**Chlorocebus sabaeus A0A0D9RC37 (Ribulose-phosphate 3-epimerase)**

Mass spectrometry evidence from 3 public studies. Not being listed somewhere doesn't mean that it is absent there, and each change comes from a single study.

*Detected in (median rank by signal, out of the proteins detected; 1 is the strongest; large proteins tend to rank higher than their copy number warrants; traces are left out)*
COS-7 cells [rank 2400 of 7900 (1 study)]
Vero E6 cells (Chlorocebus sabaeus with Severe acute respiratory syndrome coronavirus 2) [rank 2500 of 5300 (2 studies, 2000 to 3000)]
Vero E6 cells [rank 3200 of 6100 (1 study)]